Title: Foxp2 Forkhead box protein P2 in Mus musculus

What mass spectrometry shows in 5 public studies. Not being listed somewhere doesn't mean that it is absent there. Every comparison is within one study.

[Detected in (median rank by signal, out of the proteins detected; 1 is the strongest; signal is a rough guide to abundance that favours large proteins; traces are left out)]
  NIH-3T3 cells | no. 3900 of 5700 (1 study)
  embryonic fibroblasts | no. 5100 of 8300 (2 studies, 4600 to 5500)

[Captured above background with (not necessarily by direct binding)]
  SMNDC1 pull-down vs control pull-down — alpha-TC1.6 mouse pancreatic alpha cells — quantified only in SMNDC1 IP (n=2)

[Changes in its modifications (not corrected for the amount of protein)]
  S307 phosphorylation (P58463): HBSS starvation (1 h) vs fed DMEM, in ULK1-re-expressing cells — ULK1/ULK2 double knockout mouse embryonic fibroblasts — 1.7x lower (n=5)
  S590 phosphorylation (P58463): HBSS starvation (1 h) vs fed DMEM, in ULK1-re-expressing cells — ULK1/ULK2 double knockout mouse embryonic fibroblasts — 2.7x lower (n=5)
  S590 phosphorylation (P58463): human ULK1 re-expression vs vector control, both starved in HBSS — ULK1/ULK2 double knockout mouse embryonic fibroblasts — 1.7x lower (n=5)